## Small-molecule profile of long digital extensor muscle from healthy dogs by GC-MS

Biopsies of the long digital extensor, a lower hind-limb muscle that flexes the hock and extends the toes, were taken from unaffected control dogs. These dogs served as controls in a study of Golden Retriever Muscular Dystrophy, where this muscle is considered spared. Metabolites were trimethylsilyl-derivatized and measured by gas chromatography–mass spectrometry.

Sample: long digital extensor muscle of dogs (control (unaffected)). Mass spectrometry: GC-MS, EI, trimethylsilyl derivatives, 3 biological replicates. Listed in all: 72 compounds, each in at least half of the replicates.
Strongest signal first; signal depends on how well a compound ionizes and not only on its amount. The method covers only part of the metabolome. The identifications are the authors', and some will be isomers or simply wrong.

| Compound | Seen in |
| --- | --- |
| Lactic acid | 3/3 |
| Phosphoric acid | 3/3 |
| Creatinine | 3/3 |
| Cholesterol | 3/3 |
| myo-Inositol | 3/3 |
| Inosine | 3/3 |
| Hexose | 3/3 |
| Glycerol 1-phosphate | 3/3 |
| Glutamine | 3/3 |
| Carnosine | 3/3 |
| Urea | 3/3 |
| Glucose 6-phosphate | 3/3 |
| Glycine | 3/3 |
| Malic acid | 3/3 |
| 2-Aminoadipic acid | 3/3 |
| Succinic acid | 3/3 |
| Glutamic acid | 3/3 |
| Disaccharide | 3/3 |
| AMP | 3/3 |
| Alanine | 3/3 |
| Lysine | 3/3 |
| Pyrophosphate | 3/3 |
| Fructose 6-phosphate | 3/3 |
| Threonine | 3/3 |
| Citric acid or Isocitric acid | 3/3 |
| Serine | 3/3 |
| Hypoxanthine | 3/3 |
| Phosphoethanolamine | 3/3 |
| Trisaccharide | 3/3 |
| Aspartic acid | 3/3 |
| Fumaric acid | 3/3 |
| Linoleic acid | 3/3 |
| Arachidonic acid or Eicosapentaenoic acid | 3/3 |
| 1,2-Propanediol | 3/3 |
| Tyrosine | 3/3 |
| Adenosine | 3/3 |
| Dehydroascorbic acid | 3/3 |
| Asparagine | 3/3 |
| Spermidine | 3/3 |
| Phenylalanine | 3/3 |
| Squalene | 3/3 |
| 2-Hydroxyglutaric acid | 3/3 |
| Oleic acid | 3/3 |
| Proline | 3/3 |
| Aminomalonic acid | 3/3 |
| Pentose phosphate | 3/3 |
| 1,5-Anhydroglucitol | 3/3 |
| Valine | 3/3 |
| 2-Hydroxypyridine | 3/3 |
| Gamma-Hydroxybutyric acid or Ethylmalonic acid | 3/3 |
| Xanthine | 3/3 |
| 3-Phosphoglyceric acid | 3/3 |
| Leucine or Isoleucine | 3/3 |
| Ethanolamine | 3/3 |
| Hypotaurine | 3/3 |
| alpha-Tocopherol | 3/3 |
| 3-Hydroxybutyric acid | 3/3 |
| Hydroxyproline | 3/3 |
| Pantothenic acid | 3/3 |
| N-Acetylneuraminic acid | 3/3 |
| Methylphosphate | 3/3 |
| beta-Alanine | 3/3 |
| Uracil | 3/3 |
| Uric acid | 3/3 |
| Spermine | 3/3 |
| Lactamide | 3/3 |
| 2-Hydroxybutyric acid | 3/3 |
| 4-Hydroxymandelic acid | 3/3 |
| Fructose | 3/3 |
| Campesterol | 3/3 |
| Adenine | 2/3 |
| N-Methylalanine or 2-Aminobutanoic acid or N-Ethylglycine | 3/3 |

The profile is led by lactic acid, phosphate, creatinine and cholesterol, with myo-inositol, inosine, hexose, glycerol 1-phosphate, glutamine and carnosine close behind. This is typical of skeletal muscle. Signal strength in GC-MS varies between compounds, so rank order reflects detector response more than absolute concentration.